Mus musculus Ube2n, Ubiquitin-conjugating enzyme E2 N [P61089] (entries 1 to 249 of 498)

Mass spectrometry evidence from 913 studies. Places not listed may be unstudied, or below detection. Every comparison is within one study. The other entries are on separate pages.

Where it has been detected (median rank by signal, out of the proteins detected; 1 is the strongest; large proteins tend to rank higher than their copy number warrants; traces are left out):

midbrain; #89 of 5100 (1 study)
embryonic cerebral cortex; #110 of 6200 (2 studies, 61 to 160)
round spermatids; #150 of 6100 (2 studies, 100 to 200)
peripheral nerve; #100 of 2900 (1 study)
C2C12 myotubes; #120 of 3800 (3 studies, 29 to 660)
spermatocytes; #190 of 7000 (1 study)
pancreatic epithelial cells; #170 of 5400 (1 study)
splenic red pulp macrophages; #210 of 6400 (1 study)
thymus; #230 of 7800 (3 studies, 150 to 340)
cardiac outflow tract; #210 of 6200 (1 study)
frontal cortex; #170 of 4200 (3 studies, 120 to 510)
neocortex; #190 of 5100 (1 study)
CD4+ T cells; #210 of 6100 (9 studies, middle half 190 to 470)
pancreatic cancer cells; #240 of 7100 (1 study)
pelvis; #220 of 6100 (1 study)
C2C12 cells; #220 of 6100 (2 studies, 160 to 290)
forearm bone; #230 of 6400 (1 study)
hippocampal CA pyramidal cell layer; #180 of 3800 (1 study)
pluripotent stem cells; #250 of 7000 (1 study)
granulosa cells; #170 of 3200 (1 study)
dentate gyrus granule cell layer; #190 of 3700 (1 study)
marginal zone B cells; #210 of 4900 (1 study)
inhibitory forebrain neurons; #190 of 3800 (1 study)
splenic marginal zone B cells; #220 of 4900 (1 study)
calvarial osteoblasts; #220 of 4800 (1 study)
renal proximal tubule cells; #140 of 2000 (1 study)
peritoneal macrophages; #270 of 6800 (1 study)
lung adenocarcinoma cells; #240 of 5500 (1 study)
Pfa1 cells; #220 of 4100 (1 study)
sciatic nerve; #260 of 5500 (6 studies, 130 to 1600)
cortical cultures; #180 of 2700 (2 studies, 95 to 270)
AML12 cells; #230 of 4100 (3 studies, 200 to 520)
preosteoclasts; #270 of 5600 (1 study)
calvaria; #250 of 4600 (1 study)
mast cells; #300 of 6600 (1 study)
leukemia stem cells; #290 of 6100 (2 studies, 260 to 320)
hypothalamus; #240 of 3900 (9 studies, middle half 160 to 350)
neural progenitor cells; #180 of 2400 (3 studies, 180 to 290)
ovary; #320 of 6900 (2 studies, 150 to 480)
muscle stem cells; #290 of 5900 (2 studies, 270 to 320)
bEnd.3 cells; #280 of 5300 (2 studies, 160 to 400)
microglia; #300 of 6000 (9 studies, middle half 240 to 450)
activated B cells; #350 of 7800 (2 studies, 330 to 370)
intestinal dendritic cells; #97 of 580 (1 study)
Neuro-2a cells; #290 of 5200 (4 studies, 140 to 320)
subcutaneous white adipose tissue; #320 of 6100 (3 studies, 240 to 440)
cortical neurons; #280 of 4900 (9 studies, middle half 170 to 490)
testis; #290 of 4800 (10 studies, middle half 180 to 380)
brainstem; #300 of 5000 (2 studies, 190 to 400)
cortical cultures (Mus musculus with Human alphaherpesvirus 1); #280 of 4100 (1 study)
head; #340 of 5800 (1 study)
oocytes and preimplantation embryos; #230 of 2600 (1 study)
spleen; #350 of 6100 (13 studies, middle half 200 to 500)
Hoxb8 progenitor cells; #310 of 4800 (1 study)
pancreatic islets; #340 of 5700 (6 studies, 140 to 2900)
γδT17 cells; #350 of 6100 (1 study)
gonadal white adipocytes; #400 of 7600 (1 study)
large intestine; #390 of 7300 (1 study)
back skin; #280 of 3600 (1 study)
somites; #400 of 7500 (1 study)
embryonic fibroblasts; #320 of 4800 (26 studies, middle half 260 to 460)
corpus callosum; #330 of 5100 (2 studies, 310 to 360)
muscle-tendon junction; #270 of 3400 (1 study)
stomach; #410 of 7700 (3 studies, 410 to 590)
pancreatic cancer organoids; #340 of 5100 (1 study)
CD8+ T cells; #380 of 6500 (15 studies, middle half 250 to 590)
small cell lung cancer cells; #360 of 5700 (1 study)
spinal cord; #270 of 3300 (6 studies, 110 to 400)
hippocampus; #300 of 4100 (46 studies, middle half 190 to 400)
CLU177 cells; #310 of 4100 (1 study)
neural retina; #380 of 6200 (2 studies, 180 to 580)
hippocampal graft (Homo sapiens with Mus musculus); #420 of 7600 (1 study)
BV-2 cells; #380 of 6000 (5 studies, 350 to 730)
saliva; #260 of 2700 (1 study)
glomeruli; #490 of 9700 (1 study)
BMA3.1A7 cells; #380 of 5500 (1 study)
gastrocnemius muscle; #270 of 2700 (7 studies, 190 to 360)
striatum; #350 of 4700 (11 studies, middle half 250 to 440)
cerebral cortex; #350 of 4400 (16 studies, middle half 220 to 650)
gonadal adipose tissue; #420 of 6400 (1 study)
prostate; #290 of 3100 (2 studies, 290 to 300)
activated splenocytes; #380 of 5000 (1 study)
soleus muscle; #320 of 3500 (8 studies, middle half 290 to 350)
natural killer cells; #360 of 4600 (2 studies, 160 to 570)
retina; #330 of 3800 (14 studies, middle half 240 to 460)
anterior presomitic mesoderm; #470 of 7500 (1 study)
brain; #360 of 4400 (48 studies, middle half 200 to 600)
cultured microglia; #460 of 7000 (1 study)
lens; #300 of 3100 (2 studies, 260 to 350)
skeletal muscle; #310 of 3200 (17 studies, middle half 260 to 340)
embryonic stem cells; #390 of 4900 (26 studies, middle half 320 to 530)
Hoxb8-derived macrophages; #390 of 5100 (2 studies, 180 to 610)
bone marrow pro/pre-B cells; #360 of 4200 (1 study)
mammary tumor cells; #300 of 2800 (2 studies, 210 to 380)
circle of Willis; #360 of 4000 (1 study)
spinal cord macrophages; #520 of 8400 (1 study)
spleen T cells; #330 of 3300 (1 study)
cortex; #330 of 3400 (4 studies, 150 to 410)
Hepa 1-6 cells; #500 of 7800 (1 study)
alveolar macrophages; #360 of 4000 (1 study)
C2C12 myoblasts; #240 of 1700 (1 study)
dorsal root ganglion; #510 of 7900 (3 studies, 450 to 1000)
MutuDC cells; #470 of 6400 (1 study)
T-cell blasts; #380 of 4100 (1 study)
hepatoma cells; #540 of 8600 (1 study)
distal colon; #450 of 6000 (1 study)
posterior presomitic mesoderm; #500 of 7400 (1 study)
Paneth cells; #400 of 4600 (1 study)
primary neurons; #420 of 5000 (2 studies, 390 to 450)
neuroblastoma tumor; #540 of 8200 (2 studies, 280 to 790)
cytotoxic T cells; #480 of 6600 (5 studies, 440 to 520)
MPC3 cells; #300 of 2500 (1 study)
MEF cells; #430 of 5100 (1 study)
LM3 cells; #460 of 5800 (1 study)
hippocampal neurons; #510 of 7300 (2 studies, 150 to 880)
retinal progenitor cells; #410 of 4700 (1 study)
RAW264.7 cells; #420 of 4900 (5 studies, 200 to 920)
rectus femoris muscle; #310 of 2700 (1 study)
quadriceps muscle; #340 of 3100 (3 studies, 290 to 640)
cortico-hippocampal neurons; #370 of 3800 (1 study)
small intestine; #440 of 5200 (3 studies, 180 to 950)
primary hepatocytes; #440 of 4900 (2 studies, 410 to 460)
embryo head; #540 of 7400 (1 study)
tibialis anterior muscle; #280 of 1900 (4 studies, 220 to 330)
AML cells; #480 of 5600 (1 study)
paw skin; #530 of 6900 (2 studies, 510 to 560)
blood myeloid cells; #500 of 6000 (1 study)
skin fibroblasts; #470 of 5400 (1 study)
nucleus accumbens; #270 of 1700 (4 studies, 120 to 360)
spleen B cells; #500 of 5900 (2 studies, 340 to 660)
lung; #460 of 5000 (22 studies, middle half 350 to 830)
Pfa1 embryonic fibroblasts; #280 of 1900 (1 study)
bone marrow; #340 of 2600 (5 studies, 190 to 430)
Paneth cells (Mus musculus with Salmonella enterica); #440 of 4600 (1 study)
gastruloids; #460 of 5000 (1 study)
immortalized bone marrow-derived macrophages; #440 of 4400 (5 studies, 340 to 710)
Ba/F3 cells; #460 of 4900 (3 studies, 250 to 590)
late 2-cell embryo; #480 of 5200 (2 studies, 450 to 510)
cerebellum; #390 of 3500 (12 studies, middle half 290 to 470)
IMG microglial cells; #590 of 7700 (2 studies, 560 to 620)
preMegE bone marrow progenitors; #440 of 4200 (1 study)
prefrontal cortex; #500 of 5600 (4 studies, 200 to 830)
femur; #410 of 3700 (2 studies, 230 to 600)
activated T cells; #320 of 2300 (1 study)
left ventricle; #460 of 4600 (7 studies, 220 to 760)
blood progenitor cells; #620 of 8300 (1 study)
bone marrow inflammatory monocytes; #560 of 6700 (1 study)
epididymal white adipose tissue; #480 of 4800 (5 studies, 360 to 630)
kidney glomerulus; #640 of 8800 (1 study)
pericytes; #490 of 5000 (1 study)
proximal colon; #540 of 5900 (1 study)
embryo; #510 of 5400 (2 studies, 310 to 720)
subcutaneous adipose tissue; #550 of 6200 (2 studies, 480 to 620)
cone photoreceptors; #230 of 1100 (1 study)
astrocytes; #580 of 6800 (2 studies, 530 to 630)
pancreas; #490 of 4800 (4 studies, 360 to 900)
hematopoietic progenitor cells; #580 of 6600 (1 study)
forebrain; #490 of 4700 (2 studies, 280 to 690)
Hoxb8-derived neutrophils; #450 of 3900 (1 study)
cortical thymic epithelial cells; #390 of 2900 (1 study)
blastocyst; #470 of 4200 (5 studies, 310 to 660)
MII oocytes; #450 of 3800 (4 studies, 420 to 500)
triceps brachii muscle; #330 of 2000 (1 study)
right ventricle; #510 of 4800 (4 studies, 300 to 600)
peritoneal mast cells; #500 of 4700 (1 study)
colon; #430 of 3300 (12 studies, middle half 350 to 520)
reprogrammed hepatocytes; #460 of 3800 (1 study)
bone marrow-derived macrophages (Mus musculus with Mycobacterium avium); #340 of 2100 (1 study)
cultured hippocampal neurons; #500 of 4400 (1 study)
GT1-7 cells; #460 of 3700 (1 study)
lung fibroblasts; #630 of 7100 (1 study)
liver sinusoidal endothelial cells; #610 of 6500 (1 study)
thalamus; #540 of 5200 (2 studies, 330 to 760)
8-cell embryo; #330 of 1900 (4 studies, 280 to 510)
bone marrow-derived macrophages; #460 of 3600 (13 studies, middle half 370 to 830)
rod photoreceptors; #250 of 1100 (1 study)
aorta; #410 of 2800 (6 studies, 320 to 500)
preCFU-E bone marrow progenitors; #520 of 4400 (1 study)
extensor digitorum longus muscle; #450 of 3400 (2 studies, 270 to 640)
full-grown oocytes; #360 of 2200 (1 study)
hematopoietic stem cells; #560 of 5100 (2 studies, 470 to 650)
skin; #400 of 2600 (4 studies, 290 to 510)
intestinal organoids; #530 of 4600 (3 studies, 340 to 680)
ventral tegmental area; #450 of 3200 (1 study)
peritoneal exudate cells; #540 of 4700 (1 study)
B16-F10 cells; #680 of 7400 (1 study)
visceral adipose tissue; #630 of 6300 (2 studies, 560 to 700)
medial prefrontal cortex; #390 of 2400 (1 study)
morula; #390 of 2400 (4 studies, 330 to 540)
medial forebrain bundle; #310 of 1500 (1 study)
cortical projection neurons; #300 of 1400 (1 study)
NIH-3T3 cells; #550 of 4600 (8 studies, middle half 520 to 610)
MC3T3 cells; #180 of 480 (1 study)
T cells; #580 of 5100 (4 studies, 330 to 1600)
jejunum; #550 of 4500 (4 studies, 270 to 1900)
brain endothelial cells; #500 of 3700 (6 studies, 260 to 980)
ventral mesencephalon; #320 of 1500 (1 study)
tear fluid; #300 of 1300 (2 studies, 270 to 330)
brain interstitial fluid; #190 of 510 (1 study)
orthotopic ovarian tumor; #260 of 930 (1 study)
glomerulus; #540 of 4200 (5 studies, 210 to 780)
late 1-cell embryo; #610 of 5200 (2 studies, 520 to 700)
CGR8 cells; #650 of 6000 (1 study)
cancer-associated fibroblasts; #630 of 5500 (1 study)
monocytic MDSCs; #360 of 1900 (1 study)
immortalized macrophages; #590 of 4900 (1 study)
forepaw; #500 of 3500 (1 study)
heart; #500 of 3400 (37 studies, middle half 380 to 670)
RIL-175 cells; #370 of 1900 (1 study)
2-cell embryo; #370 of 1800 (2 studies, 310 to 420)
splenic CD4+ T cells; #350 of 1700 (1 study)
4-cell embryo; #360 of 1700 (4 studies, 310 to 480)
macrophages; #640 of 5500 (2 studies, 440 to 830)
iKras PDAC cells; #620 of 5100 (1 study)
olfactory bulb; #520 of 3600 (3 studies, 120 to 890)
J774A.1 cells; #680 of 5900 (1 study)
reticulocytes; #400 of 2000 (1 study)
heart infarct border zone; #480 of 2900 (1 study)
right atrium; #660 of 5500 (2 studies, 490 to 840)
intestine; #700 of 6000 (4 studies, 230 to 1300)
cerebral microvessels; #430 of 2300 (1 study)
lung neutrophils; #570 of 4000 (2 studies, 550 to 590)
intestinal epithelial cells; #780 of 7300 (1 study)
mesangial cells; #540 of 3500 (1 study)
3T3-L1 adipocytes; #510 of 3000 (1 study)
heart left ventricle; #500 of 2900 (7 studies, 250 to 1900)
tail tendon; #450 of 2300 (1 study)
kidney; #650 of 4800 (28 studies, middle half 500 to 830)
mixed forebrain culture; #540 of 3300 (1 study)
dentate gyrus; #590 of 3800 (2 studies, 370 to 800)
metaphase II oocytes; #380 of 1600 (1 study)
NCU10K cells; #570 of 3600 (1 study)
RAW264.7 cells (Mus musculus with Streptococcus suis); #510 of 2800 (1 study)
primary myoblasts; #690 of 5000 (2 studies, 220 to 1200)
Hoxb8-FL cells; #500 of 2600 (1 study)
fibroblasts; #780 of 6400 (2 studies, 620 to 930)
adipose tissue; #790 of 6500 (1 study)
caudate putamen; #380 of 1500 (1 study)
sublingual gland; #610 of 3900 (1 study)
cecum; #640 of 4200 (1 study)
superior mesenteric artery; #490 of 2400 (1 study)
pancreatic beta cells; #520 of 2700 (2 studies, 490 to 540)
spinal cord neural stem cells; #730 of 5400 (1 study)
gastric epithelial cells; #660 of 4400 (1 study)
pre-B cells; #550 of 3000 (2 studies, 500 to 590)
muscle; #600 of 3500 (3 studies, 420 to 620)
B cells; #790 of 6000 (3 studies, 400 to 1800)
hippocampal slice culture; #430 of 1800 (1 study)
1-cell embryo; #460 of 2000 (2 studies, 420 to 500)